**qua, Villin-like protein quail, Drosophila melanogaster**

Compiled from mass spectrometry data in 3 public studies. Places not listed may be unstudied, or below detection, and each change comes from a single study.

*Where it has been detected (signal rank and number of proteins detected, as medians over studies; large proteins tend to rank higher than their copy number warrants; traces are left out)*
  testis — #1700 of 5700 (1 study)
  midgut — #1600 of 2400 (1 study)

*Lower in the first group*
  +2 h RPF vs 0 h RPF, in midguts of w1118 Drosophila melanogaster animals: 2.5-fold (n=4)
  Lsp2 knockdown vs control, in Drosophila melanogaster prepupae: 1.6-fold (n=6)